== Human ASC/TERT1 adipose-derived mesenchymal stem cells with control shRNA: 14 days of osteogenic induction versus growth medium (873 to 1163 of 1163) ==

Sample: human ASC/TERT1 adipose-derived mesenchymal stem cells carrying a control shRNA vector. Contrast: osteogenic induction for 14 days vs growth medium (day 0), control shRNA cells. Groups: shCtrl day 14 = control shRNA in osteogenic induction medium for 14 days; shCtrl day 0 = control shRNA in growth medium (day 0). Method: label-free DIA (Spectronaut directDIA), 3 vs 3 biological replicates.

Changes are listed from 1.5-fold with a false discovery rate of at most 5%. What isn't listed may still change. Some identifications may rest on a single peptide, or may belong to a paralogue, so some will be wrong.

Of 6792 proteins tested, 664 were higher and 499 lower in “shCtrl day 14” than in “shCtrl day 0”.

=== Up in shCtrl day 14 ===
gene name	fold change	same direction in
MED18	1.8x	3/3
CHCHD5	1.8x	3/3
ADGRA2	1.8x	3/3
ARHGEF2	1.8x	3/3
PHYH	1.8x	3/3
EXTL2	1.8x	3/3
GOSR2	1.8x	3/3
HYCC1	1.8x	3/3
MPST	1.8x	3/3
MED19	1.8x	3/3
PI4KA	1.8x	3/3
DERA	1.8x	3/3
WARS2	1.8x	3/3
TJP1	1.8x	3/3
SPTBN1	1.8x	3/3
FAM177A1	1.8x	3/3
SCPEP1	1.8x	3/3
ACOX1	1.8x	3/3
AIFM1	1.8x	3/3
ANPEP	1.8x	3/3
PDLIM5	1.8x	3/3
TRIM11	1.8x	3/3
HDAC6	1.8x	3/3
RHEB	1.8x	3/3
ALDH16A1	1.8x	3/3
GLA	1.8x	3/3
SMPD1	1.8x	3/3
PLEC	1.8x	3/3
ALDH1L2	1.8x	3/3
STAT3	1.8x	3/3
B3GLCT	1.8x	3/3
ADGRG6	1.8x	3/3
MICAL3	1.8x	3/3
RBMS2	1.8x	3/3
EHD2	1.8x	3/3
UQCRC2	1.8x	3/3
PIR	1.8x	3/3
FLAD1	1.8x	3/3
PPIC	1.7x	3/3
MPRIP	1.7x	3/3
ACYP2	1.7x	3/3
AGL	1.7x	3/3
PEAK1	1.7x	3/3
ARHGEF11	1.7x	3/3
PIK3R1	1.7x	3/3
SYTL4	1.7x	3/3
MYH9	1.7x	3/3
CTU1	1.7x	3/3
SPTAN1	1.7x	3/3
SUCLA2	1.7x	3/3
RSU1	1.7x	3/3
AKAP13	1.7x	3/3
CHMP6	1.7x	3/3
JOSD2	1.7x	3/3
BRPF3	1.7x	3/3
TXNL1	1.7x	3/3
AGFG2	1.7x	3/3
UBA7	1.7x	3/3
TCEAL4	1.7x	3/3
NDUFAF4	1.7x	3/3
STON1	1.7x	3/3
ADAM5	1.7x	3/3
NMRAL1	1.7x	3/3
PLEKHA1	1.7x	3/3
CORO7	1.7x	3/3
ANXA6	1.7x	3/3
COX6B1	1.7x	3/3
CTIF	1.7x	3/3
MBNL2	1.7x	3/3
AHNAK2	1.7x	3/3
ARHGEF10	1.7x	3/3
FHL2	1.7x	3/3
SCARF2	1.7x	3/3
DOCK5	1.7x	3/3
MIF4GD	1.7x	3/3
FILIP1L	1.7x	3/3
GSK3B	1.7x	3/3
SNF8	1.7x	3/3
CASR	1.7x	2/2
NEK1	1.7x	3/3
SNAPIN	1.7x	3/3
PRKACB	1.7x	3/3
EHD1	1.7x	3/3
LAMA2	1.7x	3/3
LAMB2	1.7x	3/3
LASP1	1.7x	3/3
PDLIM7	1.7x	3/3
ERC1	1.7x	3/3
NDUFB4	1.7x	3/3
NPEPL1	1.7x	3/3
STAT5A	1.7x	3/3
DMAC2L	1.7x	3/3
VCL	1.7x	3/3
NDUFS3	1.7x	3/3
PPP1R12C	1.7x	3/3
COL1A2	1.7x	3/3
GIPC1	1.7x	3/3
ANAPC7	1.7x	3/3
HINT2	1.7x	3/3
VPS25	1.7x	3/3
ARSA	1.7x	3/3
EOGT	1.7x	3/3
MAPKBP1	1.6x	3/3
GLUL	1.6x	3/3
MAOB	1.6x	2/2
MMAA	1.6x	3/3
CASP1	1.6x	3/3
COASY	1.6x	3/3
UBE4B	1.6x	3/3
GPD1L	1.6x	3/3
NDUFA2	1.6x	3/3
CNRIP1	1.6x	3/3
SPR	1.6x	3/3
ILK	1.6x	3/3
NDUFS1	1.6x	3/3
UFC1	1.6x	3/3
HSPA13	1.6x	3/3
ELMO2	1.6x	3/3
KIF7	1.6x	3/3
PML	1.6x	3/3
COA4	1.6x	3/3
PSAT1	1.6x	3/3
PNPO	1.6x	3/3
EML1	1.6x	3/3
TIMM8B	1.6x	3/3
ATXN1	1.6x	3/3
SRBD1	1.6x	3/3
SPECC1L	1.6x	3/3
CAPNS1	1.6x	3/3
SORBS2	1.6x	3/3
NDUFA10	1.6x	3/3
GYG1	1.6x	3/3
ALAD	1.6x	3/3
COX5B	1.6x	3/3
NDUFB3	1.6x	3/3
ANXA5	1.6x	3/3
MROH1	1.6x	3/3
INPP5K	1.6x	3/3
TEF	1.6x	3/3
INF2	1.6x	3/3
REPS2	1.6x	3/3
NDUFA7	1.6x	3/3
COPZ2	1.6x	3/3
AP2A1	1.6x	3/3
MAP2K3	1.6x	3/3
CYBC1	1.6x	3/3
IFRD1	1.6x	3/3
DNAJC10	1.6x	3/3
BAG3	1.6x	3/3
CDC42EP1	1.6x	3/3
GLB1	1.6x	3/3
IDH2	1.6x	3/3
CHMP3	1.6x	3/3
ZNF706	1.6x	3/3
LPP	1.6x	3/3
PPCS	1.6x	3/3
UACA	1.6x	3/3
CSRP1	1.6x	3/3
ACTB	1.6x	3/3
SDHB	1.6x	3/3
NDUFV2	1.6x	3/3
VPS36	1.6x	3/3
PICALM	1.6x	3/3
COL3A1	1.6x	3/3
FBLN1	1.6x	3/3
CDC16	1.6x	3/3
TST	1.6x	3/3
WDR91	1.6x	3/3
UQCRH	1.6x	3/3
NDUFA6	1.6x	3/3
CDK4	1.6x	3/3
KGD4	1.6x	3/3
WASF3	1.6x	3/3
SRGAP1	1.6x	3/3
TSR2	1.5x	3/3
THBS1	1.5x	3/3
LDLRAP1	1.5x	3/3
RASAL2	1.5x	3/3
FHL3	1.5x	3/3
ROCK2	1.5x	3/3
NDUFS2	1.5x	3/3
H1-0	1.5x	3/3
MYO6	1.5x	3/3
ECT2L	1.5x	2/2
SNX29	1.5x	3/3
APBB2	1.5x	3/3
CDC42EP3	1.5x	3/3
ARHGAP10	1.5x	3/3
ARAP1	1.5x	3/3
DYNLT3	1.5x	3/3
NUMBL	1.5x	3/3
ADAMTS2	1.5x	3/3
HEBP1	1.5x	3/3
NDUFS4	1.5x	3/3
NDUFV1	1.5x	3/3
S100A10	1.5x	3/3
SGSH	1.5x	3/3
TUBA4A	1.5x	3/3
GRHPR	1.5x	3/3
TRAPPC3	1.5x	3/3
ACAA1	1.5x	3/3
CRYBG1	1.5x	3/3
PPFIA1	1.5x	3/3
ARHGEF6	1.5x	3/3

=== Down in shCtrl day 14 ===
gene	fold change	same direction in
MXRA7	1.6x	3/3
CDK2	1.6x	3/3
RCC1	1.6x	3/3
TTLL12	1.6x	3/3
BAIAP2	1.6x	3/3
DDX20	1.6x	3/3
FDPS	1.6x	3/3
POFUT2	1.6x	3/3
GNL3	1.6x	3/3
SMG8	1.6x	3/3
WRN	1.6x	3/3
MCM3AP	1.6x	3/3
BOP1	1.6x	3/3
TTC4	1.6x	3/3
PDIA4	1.6x	3/3
PRPS2	1.6x	3/3
PISD	1.6x	3/3
ANKRD28	1.6x	3/3
EIF6	1.6x	3/3
AK2	1.6x	3/3
CPNE3	1.6x	3/3
EXOSC4	1.6x	3/3
STMN1	1.6x	3/3
AKAP8L	1.6x	3/3
ARRB1	1.6x	3/3
GTF2F2	1.6x	3/3
CBR3	1.6x	3/3
TTC27	1.6x	3/3
MCM2	1.6x	3/3
TXN2	1.6x	3/3
TRMT61A	1.6x	3/3
DCPS	1.6x	3/3
WDR43	1.6x	3/3
PHIP	1.6x	3/3
GPATCH8	1.6x	3/3
GALE	1.6x	3/3
CMAS	1.6x	3/3
BICC1	1.5x	3/3
NOB1	1.5x	3/3
SEH1L	1.5x	3/3
DNAJC9	1.5x	3/3
FUCA2	1.5x	3/3
RAVER1	1.5x	3/3
PAK1	1.5x	3/3
EML5	1.5x	3/3
MCM7	1.5x	3/3
SORD	1.5x	3/3
NOL7	1.5x	3/3
CAMK1	1.5x	3/3
NIP7	1.5x	3/3
IMPDH2	1.5x	3/3
MAP2K1	1.5x	3/3
CYHR1	1.5x	3/3
PFKL	1.5x	3/3
RBM28	1.5x	3/3
MGME1	1.5x	3/3
ZC3HC1	1.5x	3/3
PAK4	1.5x	3/3
PDIA6	1.5x	3/3
AAAS	1.5x	3/3
BCKDHB	1.5x	3/3
FAF1	1.5x	3/3
RFC2	1.5x	3/3
PLCG1	1.5x	3/3
WARS1	1.5x	3/3
SURF6	1.5x	3/3
CIAO2A	1.5x	3/3
BZW2	1.5x	3/3
WDR74	1.5x	3/3
NUP54	1.5x	3/3
CLEC11A	1.5x	3/3
LARP7	1.5x	3/3
CDK9	1.5x	3/3
PSMD10	1.5x	3/3
RAN	1.5x	3/3
SRRM1	1.5x	3/3
PPA2	1.5x	3/3
TXNDC17	1.5x	3/3
CEBPZ	1.5x	3/3
RFC5	1.5x	3/3
PES1	1.5x	3/3
MRPL21	1.5x	3/3
TCOF1	1.5x	3/3
MRTO4	1.5x	3/3
S100A16	1.5x	3/3
DOHH	1.5x	3/3
WDR6	1.5x	3/3